## Protein content of skeletal muscle from juvenile female rhesus macaques (rows 1–255 of 2044)

Skeletal muscle was sampled from juvenile female rhesus macaques, roughly 3 years of age, within a survey of about 30 tissues across the lifespan. Label-free DIA mass spectrometry was used for quantification. The specific muscle is not stated.

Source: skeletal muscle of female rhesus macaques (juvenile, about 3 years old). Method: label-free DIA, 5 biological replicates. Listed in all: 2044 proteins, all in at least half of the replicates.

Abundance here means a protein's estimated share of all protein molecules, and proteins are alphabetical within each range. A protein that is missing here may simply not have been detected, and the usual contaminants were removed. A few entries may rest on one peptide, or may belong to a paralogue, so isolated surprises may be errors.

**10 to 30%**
- F7HM15

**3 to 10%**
{"Gene or accession": "A0A1D5Q1E8", "Protein name": ""}
{"Gene or accession": "CKM", "Protein name": "Creatine kinase M-type"}
{"Gene or accession": "EGK_08197", "Protein name": "Myosin heavy chain 1"}
{"Gene or accession": "MYL1", "Protein name": "Myosin light chain 1/3, skeletal muscle isoform"}
{"Gene or accession": "MYL11", "Protein name": "Myosin light chain 11"}

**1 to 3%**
{"Id": "A0A1D5QVU6", "Name": ""}
{"Id": "A0A1D5R2J4", "Name": ""}
{"Id": "ALDOA", "Name": "Fructose-bisphosphate aldolase"}
{"Id": "G7NI41", "Name": ""}
{"Id": "GAPDH", "Name": "Glyceraldehyde-3-phosphate dehydrogenase"}
{"Id": "HBB", "Name": "Hemoglobin subunit epsilon 1"}
{"Id": "LDHA", "Name": "L-lactate dehydrogenase"}
{"Id": "LOC100428939", "Name": "Myosin-7"}
{"Id": "MB", "Name": "Myoglobin"}
{"Id": "MYH1", "Name": "Myosin, heavy chain 1, skeletal muscle, adult"}
{"Id": "PKM2", "Name": "Pyruvate kinase"}
{"Id": "TPM2", "Name": "Tropomyosin 2"}
{"Id": "TPM3", "Name": "Tropomyosin 3"}

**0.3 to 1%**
{"Id": "A0A1D5Q361", "Name": ""}
{"Id": "A0A1D5Q706", "Name": ""}
{"Id": "A0A1D5R218", "Name": ""}
{"Id": "A0A1D5R244", "Name": ""}
{"Id": "A0A1D5RDS4", "Name": ""}
{"Id": "A0A1D5RED3", "Name": ""}
{"Id": "ACTA2", "Name": "Actin, cytoplasmic 1"}
{"Id": "ACTN1", "Name": "Actinin alpha 1"}
{"Id": "ACTN2", "Name": "F-actin cross-linking protein"}
{"Id": "CA3", "Name": "Carbonic anhydrase"}
{"Id": "CASQ1", "Name": "Calsequestrin"}
{"Id": "EGK_08196", "Name": "Myosin heavy chain 4"}
{"Id": "EGK_08848", "Name": "EF-hand domain-containing protein"}
{"Id": "EGK_17651", "Name": "Pyruvate kinase"}
{"Id": "F6QFM9", "Name": ""}
{"Id": "F6WT79", "Name": ""}
{"Id": "F6XAW9", "Name": ""}
{"Id": "F7HCG4", "Name": ""}
{"Id": "HBA", "Name": "Hemoglobin subunit alpha"}
{"Id": "MYBPC1", "Name": "Myosin-binding protein C, slow-type"}
{"Id": "MYBPC2", "Name": "Myosin-binding protein C, fast-type"}
{"Id": "MYL2", "Name": "Myosin light chain 2"}
{"Id": "MYL3", "Name": "Myosin light chain 3"}
{"Id": "PGAM2", "Name": "Phosphoglycerate mutase"}
{"Id": "PGK1", "Name": "Phosphoglycerate kinase"}
{"Id": "PYGM", "Name": "Alpha-1,4 glucan phosphorylase"}
{"Id": "SLC25A4", "Name": "ADP/ATP translocase"}
{"Id": "TNNI1", "Name": "Troponin I1, slow skeletal type"}
{"Id": "TPI1", "Name": "Triosephosphate isomerase"}

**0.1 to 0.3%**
{"Id": "A0A1D5Q9N7", "Description": ""}
{"Id": "A0A1D5QL50", "Description": ""}
{"Id": "A0A1D5QMT3", "Description": ""}
{"Id": "A0A1D5QV78", "Description": ""}
{"Id": "A0A1D5QW16", "Description": ""}
{"Id": "A0A1D5R999", "Description": ""}
{"Id": "A0A1D5RDJ3", "Description": ""}
{"Id": "A0A1D5RDK5", "Description": ""}
{"Id": "ATP5F1A", "Description": "ATP synthase subunit alpha"}
{"Id": "ATP5F1B", "Description": "ATP synthase subunit beta"}
{"Id": "C20H16orf96", "Description": "Chromosome 20 C16orf96 homolog"}
{"Id": "CALM1", "Description": "EF-hand calcium-binding domain-containing protein 11"}
{"Id": "COL1A2", "Description": "Collagen alpha-2(I) chain"}
{"Id": "CORO1B", "Description": "Coronin"}
{"Id": "DDX52", "Description": "Probable ATP-dependent RNA helicase DDX52"}
{"Id": "DES", "Description": "Desmin"}
{"Id": "EGK_13426", "Description": "Archaelysin family metallopeptidase 1"}
{"Id": "EGK_16645", "Description": "Creatine kinase S-type, mitochondrial"}
{"Id": "EGK_17828", "Description": "Isocitrate dehydrogenase [NADP]"}
{"Id": "ENO2", "Description": "phosphopyruvate hydratase"}
{"Id": "F6WHL1", "Description": ""}
{"Id": "F6ZH99", "Description": ""}
{"Id": "F7AEW6", "Description": ""}
{"Id": "F7HS59", "Description": "Uncharacterized protein"}
{"Id": "FABP3", "Description": "Fatty acid binding protein 3"}
{"Id": "FLNC", "Description": "Filamin C"}
{"Id": "G7N0E8", "Description": ""}
{"Id": "G7N6T5", "Description": ""}
{"Id": "GOT2", "Description": "Aspartate aminotransferase"}
{"Id": "GPI", "Description": "Glucose-6-phosphate isomerase"}
{"Id": "H2AC20", "Description": "Histone H2A"}
{"Id": "H9Z595", "Description": ""}
{"Id": "H9Z620", "Description": ""}
{"Id": "HSPA8", "Description": "Heat shock cognate 71 kDa protein"}
{"Id": "HSPB1", "Description": "Heat shock protein beta-1"}
{"Id": "LDB3", "Description": "LIM domain binding 3"}
{"Id": "MDH1", "Description": "Malate dehydrogenase"}
{"Id": "MDH2", "Description": "Malate dehydrogenase"}
{"Id": "MYL6", "Description": "Myosin light polypeptide 6"}
{"Id": "MYOZ1", "Description": "Myozenin 1"}
{"Id": "PDLIM5", "Description": "PDZ and LIM domain 5"}
{"Id": "PGAM1", "Description": "Phosphoglycerate mutase"}
{"Id": "PGM1", "Description": "Phosphoglucomutase 1"}
{"Id": "SCUBE1", "Description": "Signal peptide, CUB and EGF-like domain-containing protein 1"}
{"Id": "SLC39A3", "Description": "DIRAS family GTPase 1"}
{"Id": "TNNT1", "Description": "Troponin T, slow skeletal muscle"}
{"Id": "TPM4", "Description": "Tropomyosin 4"}

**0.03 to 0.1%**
{"Id": "A0A1D5Q5I8", "Description": ""}
{"Id": "A0A1D5Q690", "Description": ""}
{"Id": "A0A1D5QBK7", "Description": ""}
{"Id": "A0A1D5QBY1", "Description": ""}
{"Id": "A0A1D5QCV8", "Description": ""}
{"Id": "A0A1D5QCX5", "Description": ""}
{"Id": "A0A1D5QDB6", "Description": ""}
{"Id": "A0A1D5QEK1", "Description": ""}
{"Id": "A0A1D5QG93", "Description": ""}
{"Id": "A0A1D5QLD8", "Description": ""}
{"Id": "A0A1D5QP80", "Description": ""}
{"Id": "A0A1D5QPJ7", "Description": ""}
{"Id": "A0A1D5QU02", "Description": ""}
{"Id": "A0A1D5QYU3", "Description": ""}
{"Id": "A0A1D5R3S0", "Description": ""}
{"Id": "A0A1D5R5S4", "Description": ""}
{"Id": "A0A1D5R944", "Description": ""}
{"Id": "ACAT1", "Description": "Acetyl-CoA acetyltransferase, mitochondrial"}
{"Id": "ACO2", "Description": "Aconitate hydratase, mitochondrial"}
{"Id": "ACTG1", "Description": "Actin, cytoplasmic 1"}
{"Id": "ACTN4", "Description": "Actinin alpha 4"}
{"Id": "ADSSL1", "Description": "Adenylosuccinate synthetase isozyme 1"}
{"Id": "AGL", "Description": "Glycogen debranching enzyme"}
{"Id": "AKR1B10", "Description": "Aldo-keto reductase family 1 member B10"}
{"Id": "ANXA6", "Description": "Annexin"}
{"Id": "APOBEC2", "Description": "mRNA(cytosine(6666)) deaminase"}
{"Id": "ATP2A2", "Description": "Calcium-transporting ATPase"}
{"Id": "ATP2A3", "Description": "Calcium-transporting ATPase"}
{"Id": "ATP2B2", "Description": "Calcium-transporting ATPase"}
{"Id": "ATP5E", "Description": "ATP synthase F1 subunit epsilon"}
{"Id": "ATP5PD", "Description": "ATP synthase peripheral stalk subunit d"}
{"Id": "ATP6", "Description": "ATP synthase subunit a"}
{"Id": "CAPZB", "Description": "F-actin-capping protein subunit beta"}
{"Id": "CFL2", "Description": "Cofilin-2"}
{"Id": "COX2", "Description": "Cytochrome c oxidase subunit 2"}
{"Id": "COX5A", "Description": "Cytochrome c oxidase subunit 5A, mitochondrial"}
{"Id": "COX6C", "Description": "Cytochrome c oxidase subunit 6C"}
{"Id": "CS", "Description": "Citrate synthase"}
{"Id": "DONSON", "Description": "ATP synthase peripheral stalk subunit OSCP, mitochondrial"}
{"Id": "EGK_00189", "Description": "phosphopyruvate hydratase"}
{"Id": "EGK_05927", "Description": "Glutathione S-transferase"}
{"Id": "EGK_06583", "Description": "Hemoglobin epsilon chain"}
{"Id": "EGK_07926", "Description": "Fructose-1,6-bisphosphatase isozyme 2"}
{"Id": "EGK_10489", "Description": "Cytochrome c oxidase subunit 6B1"}
{"Id": "EGK_10517", "Description": "Cytochrome c oxidase subunit 7A1, mitochondrial"}
{"Id": "EGK_12444", "Description": "Sarcalumenin"}
{"Id": "EGK_16508", "Description": "Actin, cytoplasmic 1"}
{"Id": "EGK_16889", "Description": "Myotilin"}
{"Id": "EGK_21185", "Description": "NAD(P) transhydrogenase, mitochondrial"}
{"Id": "ETFB", "Description": "Electron transfer flavoprotein subunit beta"}
{"Id": "F1D884", "Description": "Anti-quaternary epitope monoclonal antibody heavy chain"}
{"Id": "F6RL33", "Description": "Ig-like domain-containing protein"}
{"Id": "F6Y4T3", "Description": ""}
{"Id": "F6YK52", "Description": ""}
{"Id": "F7B4B7", "Description": ""}
{"Id": "F7BU07", "Description": ""}
{"Id": "F7EPD7", "Description": ""}
{"Id": "F7HJS5", "Description": ""}
{"Id": "FLNA", "Description": "Filamin-A isoform 2"}
{"Id": "G7N6Y5", "Description": "Glycerol-3-phosphate dehydrogenase [NAD(+)]"}
{"Id": "GAPDHS", "Description": "Glyceraldehyde-3-phosphate dehydrogenase"}
{"Id": "GET1", "Description": "Guided entry of tail-anchored proteins factor 1"}
{"Id": "GOT1", "Description": "Aspartate aminotransferase"}
{"Id": "H2BC10", "Description": "Histone H2B"}
{"Id": "HSPA1B", "Description": "Heat shock 70 kDa protein 1A/1B"}
{"Id": "HSPB6", "Description": "Heat shock protein beta-6"}
{"Id": "KLHL41", "Description": "Kelch-like protein 41"}
{"Id": "LDHB", "Description": "L-lactate dehydrogenase"}
{"Id": "LOC705178", "Description": "Cytochrome b-c1 complex subunit Rieske, mitochondrial"}
{"Id": "LOC710748", "Description": "Histone H3"}
{"Id": "MACROD1", "Description": "MACRO domain-containing protein 1"}
{"Id": "MPST", "Description": "Sulfurtransferase"}
{"Id": "MRTO4", "Description": "Ribosome assembly factor mrt4"}
{"Id": "MYH13", "Description": "Myosin-7"}
{"Id": "MYH4", "Description": "Myosin heavy chain 4"}
{"Id": "NCAPH2", "Description": "Condensin-2 complex subunit H2"}
{"Id": "NDUFA4", "Description": "Cytochrome c oxidase subunit NDUFA4"}
{"Id": "NDUFS1", "Description": "NADH-ubiquinone oxidoreductase 75 kDa subunit, mitochondrial"}
{"Id": "NME2", "Description": "Nucleoside diphosphate kinase"}
{"Id": "OSBP", "Description": "Oxysterol-binding protein"}
{"Id": "PADI2", "Description": "Protein-arginine deiminase"}
{"Id": "PDLIM3", "Description": "PDZ and LIM domain protein 3"}
{"Id": "PEBP1", "Description": "Phosphatidylethanolamine-binding protein 1"}
{"Id": "POLN", "Description": "DNA polymerase nu"}
{"Id": "PRDX2", "Description": "Peroxiredoxin-2"}
{"Id": "PRDX6", "Description": "Peroxiredoxin-6"}
{"Id": "PYGB", "Description": "Alpha-1,4 glucan phosphorylase"}
{"Id": "SLC25A3", "Description": "Solute carrier family 25 member 3"}
{"Id": "SOD1", "Description": "Superoxide dismutase [Cu-Zn]"}
{"Id": "SOD2", "Description": "Superoxide dismutase [Mn], mitochondrial"}
{"Id": "STK11", "Description": "ATP synthase F(1) complex subunit delta, mitochondrial"}
{"Id": "SYNPO2", "Description": "Synaptopodin-2"}
{"Id": "TNLG8A", "Description": "CD70 antigen"}
{"Id": "TNNC1", "Description": "Troponin C, slow skeletal and cardiac muscles"}
{"Id": "TTN", "Description": "Titin"}
{"Id": "TUBA4A", "Description": "Tubulin alpha chain"}
{"Id": "UGGT1", "Description": "UDP-glucose ceramide glucosyltransferase-like 1"}
{"Id": "UQCRC1", "Description": "Cytochrome b-c1 complex subunit 1, mitochondrial"}
{"Id": "UQCRC2", "Description": "Ubiquinol-cytochrome c reductase core protein II"}
{"Id": "UQCRQ", "Description": "Cytochrome b-c1 complex subunit 8"}
{"Id": "VDAC2", "Description": "Non-selective voltage-gated ion channel VDAC2"}
{"Id": "VDAC3", "Description": "Non-selective voltage-gated ion channel VDAC3"}
{"Id": "VIM", "Description": "Vimentin"}
{"Id": "YWHAE", "Description": "14-3-3 protein epsilon"}

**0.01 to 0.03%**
{"Id": "A0A1D5Q0H4", "Name": ""}
{"Id": "A0A1D5Q4P4", "Name": ""}
{"Id": "A0A1D5QFN7", "Name": ""}
{"Id": "A0A1D5QNS3", "Name": ""}
{"Id": "A0A1D5QSC5", "Name": ""}
{"Id": "A0A1D5R3A7", "Name": ""}
{"Id": "A0A1D5R3V0", "Name": ""}
{"Id": "A0A1D5R848", "Name": ""}
{"Id": "A0A1D5RC92", "Name": ""}
{"Id": "A0A1D5RJR7", "Name": ""}
{"Id": "ACADVL", "Name": "Very long-chain specific acyl-CoA dehydrogenase, mitochondrial"}
{"Id": "ATP5I", "Name": "ATP synthase F(0) complex subunit e, mitochondrial"}
{"Id": "ATP5MF", "Name": "Pentatricopeptide repeat-containing protein 1, mitochondrial"}
{"Id": "BIN1", "Name": "Bridging integrator 1"}
{"Id": "CAPZA2", "Name": "F-actin-capping protein subunit alpha"}
{"Id": "CCAR2", "Name": "Cell cycle and apoptosis regulator 2"}
{"Id": "CFL1", "Name": "Cofilin 1"}
{"Id": "CRABP2", "Name": "Cellular retinoic acid-binding protein 2"}
{"Id": "CYC1", "Name": "Cytochrome c1, heme protein, mitochondrial"}
{"Id": "DCN", "Name": "Decorin"}
{"Id": "DECR1", "Name": "2,4-dienoyl-CoA reductase [(3E)-enoyl-CoA-producing], mitochondrial"}
{"Id": "DLST", "Name": "Dihydrolipoyllysine-residue succinyltransferase component of 2-oxoglutarate dehydrogenase complex, mitochondrial"}
{"Id": "EEF2", "Name": "Elongation factor 2"}
{"Id": "EGK_02532", "Name": "Myosin light chain kinase 2, skeletal/cardiac muscle"}
{"Id": "EGK_09087", "Name": "Actin, cytoplasmic 1"}
{"Id": "EGK_12095", "Name": "Serotransferrin"}
{"Id": "EIF5A", "Name": "Eukaryotic translation initiation factor 5A"}
{"Id": "F7F1P8", "Name": ""}
{"Id": "GLO1", "Name": "Lactoylglutathione lyase"}
{"Id": "H9H2N4", "Name": ""}
{"Id": "HADH", "Name": "Hydroxyacyl-coenzyme A dehydrogenase, mitochondrial"}
{"Id": "HADHA", "Name": "Trifunctional enzyme subunit alpha, mitochondrial"}
{"Id": "LEKR1", "Name": "Leucine, glutamate and lysine rich 1"}
{"Id": "LUM", "Name": "Lumican"}
{"Id": "MYBPH", "Name": "Myosin-binding protein H"}
{"Id": "MYL12A", "Name": "Myosin light chain 12B"}
{"Id": "NDUFA2", "Name": "NADH dehydrogenase [ubiquinone] 1 alpha subcomplex subunit 2"}
{"Id": "NDUFB10", "Name": "NADH dehydrogenase [ubiquinone] 1 beta subcomplex subunit 10"}
{"Id": "NDUFV1", "Name": "NADH dehydrogenase [ubiquinone] flavoprotein 1, mitochondrial"}
{"Id": "OGN", "Name": "Mimecan"}
{"Id": "PLEC", "Name": "Plectin"}
{"Id": "PRDX3", "Name": "Thioredoxin-dependent peroxide reductase, mitochondrial"}
{"Id": "PRDX5", "Name": "Peroxiredoxin-5"}
{"Id": "RPS27A", "Name": "Ubiquitin-ribosomal protein eS31 fusion protein"}
{"Id": "RSAD1", "Name": "Radical S-adenosyl methionine domain-containing protein"}
{"Id": "RTN2", "Name": "Reticulon"}
{"Id": "RTN4", "Name": "Reticulon"}
{"Id": "RYR1", "Name": "Ryanodine receptor 1"}
{"Id": "SDHA", "Name": "Succinate dehydrogenase [ubiquinone] flavoprotein subunit, mitochondrial"}
{"Id": "SUCLA2", "Name": "Succinate--CoA ligase [ADP-forming] subunit beta, mitochondrial"}
{"Id": "SYPL2", "Name": "Synaptophysin like 2"}
{"Id": "TCAP", "Name": "Telethonin"}
{"Id": "TMOD4", "Name": "Tropomodulin 4"}
{"Id": "TRAP1", "Name": "Heat shock protein 75 kDa, mitochondrial"}
{"Id": "UBE2N", "Name": "E2 ubiquitin-conjugating enzyme"}
{"Id": "UGP2", "Name": "UTP--glucose-1-phosphate uridylyltransferase"}

Creatine kinase M, myosin heavy and light chains, tropomyosins and glycolytic enzymes (GAPDH, aldolase A, pyruvate kinase, triosephosphate isomerase, muscle phosphoglycerate mutase) dominate, as expected for skeletal muscle. Both fast-type (MYH1, MYL1, fast myosin-binding protein C) and slow-type (myosin-7, slow troponin I, slow myosin-binding protein C) markers are present, indicating a mixed fibre-type muscle.